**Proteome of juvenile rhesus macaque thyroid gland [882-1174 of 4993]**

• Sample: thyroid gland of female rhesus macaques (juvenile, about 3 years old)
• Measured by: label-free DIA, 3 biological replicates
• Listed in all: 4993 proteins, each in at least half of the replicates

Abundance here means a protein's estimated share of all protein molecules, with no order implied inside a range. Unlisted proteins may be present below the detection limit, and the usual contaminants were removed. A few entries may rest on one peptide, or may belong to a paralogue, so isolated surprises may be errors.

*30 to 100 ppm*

| Gene or accession | Accession | Description |
| --- | --- | --- |
| A0A1D5Q066 | A0A1D5Q066 |  |
| A0A1D5Q0D8 | A0A1D5Q0D8 |  |
| A0A1D5Q0F3 | A0A1D5Q0F3 |  |
| A0A1D5Q1D2 | A0A1D5Q1D2 |  |
| A0A1D5Q1X9 | A0A1D5Q1X9 |  |
| A0A1D5Q2C4 | A0A1D5Q2C4 |  |
| A0A1D5Q4I5 | A0A1D5Q4I5 |  |
| A0A1D5Q5J0 | A0A1D5Q5J0 |  |
| A0A1D5Q622 | A0A1D5Q622 |  |
| A0A1D5Q6B6 | A0A1D5Q6B6 | Large ribosomal subunit protein eL24 |
| A0A1D5Q9Z0 | A0A1D5Q9Z0 |  |
| A0A1D5QBE1 | A0A1D5QBE1 |  |
| A0A1D5QD61 | A0A1D5QD61 |  |
| A0A1D5QD87 | A0A1D5QD87 |  |
| A0A1D5QDQ9 | A0A1D5QDQ9 |  |
| A0A1D5QEU0 | A0A1D5QEU0 |  |
| A0A1D5QIE6 | A0A1D5QIE6 |  |
| A0A1D5QIR6 | A0A1D5QIR6 |  |
| A0A1D5QJQ3 | A0A1D5QJQ3 |  |
| A0A1D5QKS3 | A0A1D5QKS3 |  |
| A0A1D5QLC1 | A0A1D5QLC1 |  |
| A0A1D5QNC7 | A0A1D5QNC7 |  |
| A0A1D5QQL7 | A0A1D5QQL7 |  |
| A0A1D5QQW6 | A0A1D5QQW6 |  |
| A0A1D5QST3 | A0A1D5QST3 |  |
| A0A1D5QX89 | A0A1D5QX89 |  |
| A0A1D5R0G7 | A0A1D5R0G7 |  |
| A0A1D5R2G8 | A0A1D5R2G8 |  |
| A0A1D5R3V0 | A0A1D5R3V0 |  |
| A0A1D5R3Z1 | A0A1D5R3Z1 |  |
| A0A1D5R4E3 | A0A1D5R4E3 |  |
| A0A1D5R4Q7 | A0A1D5R4Q7 |  |
| A0A1D5R5M1 | A0A1D5R5M1 |  |
| A0A1D5R8E2 | A0A1D5R8E2 |  |
| A0A1D5RBQ9 | A0A1D5RBQ9 |  |
| A0A1D5RD06 | A0A1D5RD06 |  |
| A0A1D5REH6 | A0A1D5REH6 |  |
| A0A1D5RGJ9 | A0A1D5RGJ9 |  |
| A0A1D5RGV4 | A0A1D5RGV4 |  |
| A0A1D5RH63 | A0A1D5RH63 |  |
| ABI3BP | F7HFX2 | ABI family member 3 binding protein |
| ABRACL | F6UP30 | Costars family protein ABRACL |
| ADD1 | A0A1D5R5T2 | Alpha-adducin |
| ADK | A0A1D5QBD6 | Adenosine kinase |
| AGA | F6T3R7 | N(4)-(Beta-N-acetylglucosaminyl)-L-asparaginase |
| AHRR | H9EN72 | Programmed cell death protein 6 |
| AKR1A1 | G7MGP9 | Aldo-keto reductase family 1 member A1 |
| ALDH1L2 | F6W9P8 | 10-formyltetrahydrofolate dehydrogenase |
| ALDH3A2 | A0A1D5QV70 | Aldehyde dehydrogenase |
| ARHGAP31 | F7H049 | Rho GTPase activating protein 31 |
| ARHGDIA | H9FB02 | Rho GDP-dissociation inhibitor 1 |
| ARPC5 | H9ETU5 | Actin-related protein 2/3 complex subunit 5 |
| BRD4 | F7FHI3 | Bromodomain containing 4 |
| C1QBP | F7HPK9 | Complement component 1 Q subcomponent-binding protein, mitochondrial |
| C9 | F7GRY2 | Complement component C9 |
| CARD11 | F7F9N9 | Caspase recruitment domain family member 11 |
| CARHSP1 | F7F6H6 | Calcium-regulated heat-stable protein 1 |
| CCT2 | F7GQC0 | T-complex protein 1 subunit beta |
| CCT5 | A0A1D5Q8I4 | T-complex protein 1 subunit epsilon |
| CHST6 | F6S4Z1 | Sulfotransferase |
| CLDN3 | F6RQF6 | Claudin |
| CLIC4 | F6PP70 | Chloride intracellular channel protein |
| CMBL | F7GKB9 | Carboxymethylenebutenolidase homolog |
| CNN2 | H9FMM8 | Calponin |
| CNP | A0A1D5R6V1 | 2',3'-cyclic-nucleotide 3'-phosphodiesterase |
| COCH | F6XMZ4 | Cochlin |
| COG2 | F6TLS1 | Conserved oligomeric Golgi complex subunit 2 |
| COTL1 | F7F1L7 | Coactosin-like protein |
| CP | F7GFB4 | Ceruloplasmin |
| CPNE3 | A0A1D5R0P5 | Copine-3 |
| CRACR2B | A0A1D5QHB1 | Calcium release activated channel regulator 2B |
| CRK | H9FQ57 | Adapter molecule crk |
| CTNNB1 | F7GNE4 | Catenin beta-1 |
| CTSC | F7H3F1 | Dipeptidyl peptidase 1 |
| CTTN | H9FR13 | Src substrate cortactin |
| CYB5A | A0A1D5Q2B7 | Cytochrome b5 |
| CYFIP1 | A0A1D5Q7H4 | Cytoplasmic FMR1-interacting protein |
| DBNL | H9FTD9 | Drebrin-like protein |
| DDB1 | F7HN48 | DNA damage-binding protein 1 |
| DDX3X | A0A1D5Q3M4 | RNA helicase |
| DNM3 | F7FCG5 | Dynamin-3 |
| DPP4 | A0A075TEP6 | Dipeptidyl peptidase 4 |
| DPP7 | H9EXB4 | Dipeptidyl peptidase 2 |
| DSP | I0FGG7 | Desmoplakin |
| DYNLRB1 | F7B1L6 | Dynein light chain roadblock |
| EGK_00555 | F7GY61 | ADP-ribosylhydrolase ARH3 |
| EGK_01803 | G7MEY5 | ADP-ribosylation factor-like protein 8A |
| EGK_02619 | G7N2U9 | Heat shock protein family A (Hsp70) member 12B |
| EGK_02871 | G7N3F3 | Small ribosomal subunit protein eS10 |
| EGK_04326 | G7N699 | GOLD domain-containing protein |
| EGK_05707 | G7NAZ4 | Ig-like domain-containing protein |
| EGK_07364 | G7NG13 | Stomatin |
| EGK_07387 | G7NG34 | Tenascin |
| EGK_08736 | G7NIL4 | Alpha-N-acetylglucosaminidase |
| EGK_10179 | G7NLB8 | non-specific serine/threonine protein kinase |
| EGK_10300 | G7NMR5 | Plasmalemma vesicle protein 1 |
| EGK_10871 | G7NLM4 | U1 small nuclear ribonucleoprotein 70 kDa |
| EGK_12206 | G7MK81 | LIM zinc-binding domain-containing protein |
| EGK_14010 | G7MM23 | 26S proteasome regulatory subunit 7 |
| EGK_14422 | G7MQH0 | Tubulin beta chain |
| EGK_14800 | G7MRR6 | High mobility group protein HMG-I/HMG-Y |
| EGK_15989 | G7MTK4 | Nephronectin |
| EGK_16080 | G7MRY4 | Peptidyl-prolyl cis-trans isomerase |
| EGK_16402 | G7MV20 | Zinc finger RNA-binding protein |
| EGK_17820 | G7MVX4 | Perilipin |
| EGK_19091 | G7MZP3 | Carbonic anhydrase |
| EGK_20910 | G7NRD3 | Triosephosphate isomerase |
| EGK_21185 | G8F1B8 | NAD(P) transhydrogenase, mitochondrial |
| EGK_21311 | G8F1J7 | Thymosin beta-4 |
| EGK_21416 | G8F1R4 | von Willebrand factor A domain-containing protein 1 |
| EGK_21465 | G8F175 | Large ribosomal subunit protein eL33 |
| EIF2S3 | F7DQV0 | protein-synthesizing GTPase |
| EIF6 | G7N4Z7 | Eukaryotic translation initiation factor 6 |
| EPM2AIP1 | A0A1D5QGL5 | EPM2A interacting protein 1 |
| F6RSH7 | F6RSH7 |  |
| F6SSZ5 | F6SSZ5 |  |
| F6TLR3 | F6TLR3 |  |
| F6VD19 | F6VD19 |  |
| F6VWI4 | F6VWI4 |  |
| F6W0F3 | F6W0F3 | Large ribosomal subunit protein eL34 |
| F6WEF0 | F6WEF0 |  |
| F6WYP5 | F6WYP5 |  |
| F7A9S3 | F7A9S3 |  |
| F7BA07 | F7BA07 |  |
| F7BC73 | F7BC73 | 15-oxoprostaglandin 13-reductase |
| F7BKH1 | F7BKH1 |  |
| F7C0H2 | F7C0H2 |  |
| F7DV12 | F7DV12 |  |
| F7E840 | F7E840 |  |
| F7EFW1 | F7EFW1 | Ectonucleoside triphosphate diphosphohydrolase 1 |
| F7EGP4 | F7EGP4 |  |
| F7EJW4 | F7EJW4 | NADH dehydrogenase [ubiquinone] iron-sulfur protein 5 |
| F7F1P8 | F7F1P8 |  |
| F7G8J6 | F7G8J6 |  |
| F7GJL7 | F7GJL7 |  |
| F7GNS6 | F7GNS6 |  |
| F7GWY2 | F7GWY2 |  |
| F7GX08 | F7GX08 |  |
| F7GYA0 | F7GYA0 |  |
| F7HK90 | F7HK90 |  |
| FARP1 | G7NJI7 | FERM, ARHGEF and pleckstrin domain-containing protein 1 |
| FBLN5 | A0A1D5RJX9 | Fibulin-5 |
| FERMT2 | G7MXX4 | Fermitin family homolog 2 isoform 2 |
| FH | F6VWV9 | Fumarate hydratase, mitochondrial |
| FIS1 | F7CD22 | Claudin |
| FKBP1A | F6XMD4 | peptidylprolyl isomerase |
| FN1 | F7FHW4 | Fibronectin |
| FUBP1 | A0A1D5QLH1 | Far upstream element-binding protein 1 |
| G7NSK0 | G7NSK0 |  |
| GADD45GIP1 | G7NLC5 | Large ribosomal subunit protein mL64 |
| GALK1 | F7DF76 | Galactokinase |
| GCLC | F7EZ43 | Glutamate--cysteine ligase |
| GDI1 | F7FLQ1 | Rab GDP dissociation inhibitor |
| GET3 | A0A1D5QW63 | Guided entry of tail-anchored proteins factor 3, ATPase |
| GM2A | A0A1D5RJB7 | Ganglioside GM2 activator |
| GMPPB | F7GRE3 | Mannose-1-phosphate guanylyltransferase catalytic subunit beta |
| GNAI2 | H9FAQ5 | Guanine nucleotide-binding protein G(i) subunit alpha-2 |
| GPD1L | H9ET42 | Glycerol-3-phosphate dehydrogenase [NAD(+)] |
| GPD2 | A0A1D5RJ98 | Glycerol-3-phosphate dehydrogenase |
| GSTM3 | F7H5D7 | Glutathione S-transferase |
| GSTT1 | A0A023JCR6 | glutathione transferase |
| H9H2M7 | H9H2M7 |  |
| H9H423 | H9H423 |  |
| HDGFL2 | A0A1D5QH77 | Hepatoma-derived growth factor-related protein 2 |
| HEBP1 | F6UQB6 | Heme-binding protein 1 |
| HK2 | F6Y855 | Hexokinase-2 |
| HM13 | F7BY21 | Histocompatibility minor 13 |
| HSD17B11 | F6R2R6 | Estradiol 17-beta-dehydrogenase 11 |
| HSPA2 | G7MYA4 | Heat shock-related 70 kDa protein 2 |
| HSPG2 | A0A1D5Q2W3 | Basement membrane-specific heparan sulfate proteoglycan core protein |
| IARS | G7NF14 | Isoleucine--tRNA ligase, cytoplasmic |
| IDH3G | A0A1D5QTA6 | Isocitrate dehydrogenase [NAD] subunit, mitochondrial |
| ILK | A0A1D5R971 | Scaffold protein ILK |
| JUP | F7H7V0 | Junction plakoglobin |
| KCTD12 | H9F9Z8 | BTB/POZ domain-containing protein KCTD12 |
| LAMA4 | F6PZI2 | Laminin subunit alpha-4 |
| LANCL1 | A0A1D5QU99 | Glutathione S-transferase LANCL1 |
| LCP1 | F7A8Z5 | Lymphocyte cytosolic protein 1 |
| LGALS3 | F7ETJ8 | Galectin |
| LOC696134 | A0A1D5QRZ8 | Uncharacterized protein |
| LOC697761 | A0A1D5Q1I4 | EF-hand domain-containing protein |
| LRP2 | F7H113 | Low-density lipoprotein receptor-related protein 2 |
| LRRC47 | H9F6E2 | Leucine-rich repeat-containing protein 47 |
| LRRC59 | F7HBZ3 | Leucine-rich repeat-containing protein 59 |
| LSM3 | F7DGD8 | U6 snRNA-associated Sm-like protein LSm3 |
| LSM7 | F6YRH7 | U6 snRNA-associated Sm-like protein LSm7 |
| LTBP4 | F7H9U1 | Latent-transforming growth factor beta-binding protein 4 |
| Mamu-A | D5KRB0 | MHC class I antigen |
| Mamu-B | A0A1N7SY79 | MHC class I protein |
| MAN2B1 | I0FRQ9 | Alpha-mannosidase |
| MAT2A | H9FUH5 | S-adenosylmethionine synthase |
| MCAM | A0A1D5Q716 | Cell surface glycoprotein MUC18 |
| MGP | A0A1D5QG79 | Matrix Gla protein |
| MPZ | F7DA08 | Myelin protein P0 |
| MYH1 | F6Y1M7 | Myosin, heavy chain 1, skeletal muscle, adult |
| MYL1 | G7N8T7 | Myosin light chain 1/3, skeletal muscle isoform |
| NAGLU | H9FHF3 | Alpha-N-acetylglucosaminidase |
| NARS1 | A0A1D5QCG7 | Asparagine--tRNA ligase, cytoplasmic |
| NDRG1 | F6SHZ8 | N-myc downstream regulated 1 |
| NDUFA10 | A0A1D5QYX5 | NADH dehydrogenase [ubiquinone] 1 alpha subcomplex subunit 10, mitochondrial |
| NDUFA13 | I0FJX5 | NADH dehydrogenase [ubiquinone] 1 alpha subcomplex subunit 13 |
| NDUFA2 | H9EV74 | NADH dehydrogenase [ubiquinone] 1 alpha subcomplex subunit 2 |
| NDUFB4 | F7GV51 | NADH dehydrogenase [ubiquinone] 1 beta subcomplex subunit 4 |
| NDUFC2 | F7HK78 | NADH dehydrogenase [ubiquinone] 1 subunit C2 |
| NDUFS5 | H9FMQ9 | NADH dehydrogenase [ubiquinone] iron-sulfur protein 5 |
| NDUFV2 | F7HLZ3 | NADH dehydrogenase [ubiquinone] flavoprotein 2, mitochondrial |
| NGLY1 | F6WC45 | Peptide-N(4)-(N-acetyl-beta-glucosaminyl)asparagine amidase |
| NME3 | H9ELS8 | Nucleoside diphosphate kinase |
| NPEPPS | A0A1D5Q837 | Aminopeptidase |
| NRK | A0A1D5R9P0 | Uncharacterized protein |
| NTM | A0A1D5QUH8 | Neurotrimin |
| NUCB1 | F6ZVE3 | Nucleobindin-1 |
| OAT | F7BGE6 | Ornithine aminotransferase |
| OGDHL | A0A1D5R128 | 2-oxoglutarate dehydrogenase-like, mitochondrial |
| OXCT1 | F7GQS5 | Succinyl-CoA:3-ketoacid-coenzyme A transferase |
| PAFAH1B3 | F7GVZ1 | Platelet-activating factor acetylhydrolase IB subunit alpha1 |
| PDLIM5 | A0A1D5R093 | PDZ and LIM domain 5 |
| PECAM1 | H9FVR0 | Platelet endothelial cell adhesion molecule |
| PECR | F7DTT0 | Peroxisomal trans-2-enoyl-CoA reductase |
| PHGDH | F7DRL6 | D-3-phosphoglycerate dehydrogenase |
| PIGR | F6WY82 | Polymeric immunoglobulin receptor |
| PLP2 | F6VM49 | Proteolipid protein 2 |
| PNPLA6 | A0A1D5Q354 | lysophospholipase |
| PODXL | F7HPD4 | Podocalyxin |
| PPL | F6RZ23 | Periplakin |
| PRAF2 | G7NR88 | PRA1 family protein |
| PRCP | F7CD15 | Lysosomal Pro-X carboxypeptidase |
| PRDX4 | H9ER83 | thioredoxin-dependent peroxiredoxin |
| PRKDC | F6SP41 | DNA-dependent protein kinase catalytic subunit |
| PSMA3 | A0A1D5RHS9 | Proteasome subunit alpha type |
| PSMA4 | A0A1D5QLV9 | Proteasome subunit alpha type |
| PSMC5 | G7NJ84 | 26S proteasome regulatory subunit 8 |
| PTGR2 | A0A1D5QJB2 | Prostaglandin reductase 2 |
| RAB25 | F6XEE1 | Ras-related protein Rab-25 |
| RAD23B | H9YX93 | UV excision repair protein RAD23 |
| RALB | A0A1D5R129 | small monomeric GTPase |
| REEP5 | F6VJ89 | Receptor expression-enhancing protein |
| RGN | F7CQV0 | Regucalcin |
| RHOB | G7N9H0 | Rho-related GTP-binding protein RhoB |
| RPL32 | F7B979 | Ribosomal protein L32 |
| RTCB | F7HFI7 | RNA-splicing ligase RtcB homolog |
| RTN3 | H9Z0L1 | Reticulon |
| RTRAF | F7E9I3 | RNA transcription, translation and transport factor protein |
| RUVBL2 | F6ZUY6 | RuvB-like helicase |
| SAA4 | F6V9Q5 | Serum amyloid A protein |
| SAR1B | F7GU48 | small monomeric GTPase |
| SARS1 | H9FY84 | Serine--tRNA ligase, cytoplasmic |
| SEC61B | F7B5P3 | Protein transport protein Sec61 subunit beta |
| SEPHS1 | H9Z6J2 | Selenide, water dikinase 1 |
| SERPINB1 | A0A1D5RIS2 | Leukocyte elastase inhibitor |
| SERPINF2 | F7BTD3 | Serpin family F member 2 |
| SERPINH1 | F7D5P2 | Serpin H1 |
| SF3B3 | G7NQQ5 | Splicing factor 3B subunit 3 |
| SFXN3 | I0FVF2 | Sidoreflexin |
| SLC25A24 | F7H241 | Mitochondrial adenyl nucleotide antiporter SLC25A24 |
| SLC44A2 | F6RT54 | Choline transporter-like protein |
| SLC4A4 | A0A1D5Q8A1 | Anion exchange protein |
| SMARCA1 | F7F0X3 | SWI/SNF related, matrix associated, actin dependent regulator of chromatin, subfamily a, member 1 |
| SNRPD3 | F6X983 | Small nuclear ribonucleoprotein Sm D3 |
| SNTB1 | F7H9E7 | Beta-1-syntrophin |
| SNX1 | F6QIL5 | Sorting nexin-1 |
| SPTBN2 | F6W8M4 | Spectrin beta chain |
| SRP14 | A0A1D5RHB4 | Signal recognition particle 14 kDa protein |
| SSBP1 | A0A1D5QD86 | Single-stranded DNA-binding protein, mitochondrial |
| SURF4 | F6Z001 | Surfeit locus protein 4 |
| TAGLN3 | G7MK53 | Transgelin |
| TECR | H9F221 | Very-long-chain enoyl-CoA reductase |
| TFG | F7HHW2 | Protein TFG isoform 1 |
| TINF2 | A0A1D5RB17 | Magnesium-dependent phosphatase 1 |
| TLN2 | F7C628 | Talin 2 |
| TM9SF3 | A0A1D5QZT3 | Transmembrane 9 superfamily member |
| TMEM205 | H9YY46 | Transmembrane protein 205 |
| TMOD1 | A0A1D5RHC4 | Tropomodulin-1 |
| TNNI1 | A0A1D5QBP4 | Troponin I1, slow skeletal type |
| TNS1 | A0A1D5QDC2 | Tensin 1 |
| TNXB | A0A1D5R8K4 | Tenascin XB |
| TPT1 | A0A1D5R125 | Translationally-controlled tumor protein |
| TRIM28 | F7G9W9 | Transcription intermediary factor 1-beta |
| TROVE2 | G7MF11 | RNA-binding protein RO60 |
| TST | F7ENR1 | Sulfurtransferase |
| TUBA4A | F6QRE8 | Tubulin alpha chain |
| TXNDC17 | A0A1D5RCZ3 | Thioredoxin domain-containing protein 17 |
| U2AF2 | H9ELZ9 | Splicing factor U2AF subunit |
| UBE2D1 | A0A1D5R5P7 | CDGSH iron-sulfur domain-containing protein 1 |
| UBE2I | F6PWX4 | Ubiquitin conjugating enzyme E2 I |
| UFM1 | F6VE95 | Ubiquitin-fold modifier 1 |
| USMG5 | F7FIY7 | Up-regulated during skeletal muscle growth protein 5 |
| USP14 | A0A1D5QG07 | Ubiquitin carboxyl-terminal hydrolase |
| USP5 | F7CT78 | Ubiquitin carboxyl-terminal hydrolase |
| VARS1 | G7MRK4 | Valine--tRNA ligase |
| VEGFC | B6EBK4 | Vascular endothelial growth factor C |
| VPS35 | A0A1D5QC07 | Vacuolar protein sorting-associated protein 35 |
| YWHAH | F6RIX6 | 14-3-3 protein eta |